Xenopus tropicalis clip1 – Proliferating cell nuclear antigen

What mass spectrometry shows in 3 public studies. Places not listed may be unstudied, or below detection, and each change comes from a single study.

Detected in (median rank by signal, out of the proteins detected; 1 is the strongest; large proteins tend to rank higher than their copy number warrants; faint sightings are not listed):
stratum corneum [no. 47 of 290 (1 study)]
toe tip with claw [no. 640 of 2100 (1 study)]
toe tip [no. 720 of 2300 (1 study)]
back skin [no. 700 of 2100 (1 study)]

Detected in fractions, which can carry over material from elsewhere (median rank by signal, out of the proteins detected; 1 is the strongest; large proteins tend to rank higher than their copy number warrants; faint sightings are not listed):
skin, stratum corneum [no. 220 of 1200 (1 study)]